**TACC1, Transforming acidic coiled-coil containing protein 1 in Bos taurus**

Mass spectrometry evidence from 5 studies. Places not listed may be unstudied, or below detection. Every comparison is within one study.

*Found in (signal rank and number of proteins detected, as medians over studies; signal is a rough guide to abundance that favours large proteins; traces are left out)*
  testis: rank 1300 of 4400 (1 study)
  arcuate nucleus: rank 1700 of 4300 (1 study)
  kidney: rank 2300 of 5200 (1 study)
  submandibular gland: rank 1800 of 3100 (1 study)
  myoblasts: rank 2800 of 4800 (1 study)